Title: Daphnia magna APZ42_034122 (Putative Translational activator GCN1)

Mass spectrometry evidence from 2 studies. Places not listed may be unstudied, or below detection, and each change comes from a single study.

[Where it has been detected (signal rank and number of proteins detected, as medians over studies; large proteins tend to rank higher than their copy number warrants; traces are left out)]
- whole organism  no. 450 of 2300 (1 study)
- gut  no. 1400 of 5000 (1 study)
- whole body  no. 1500 of 4400 (1 study)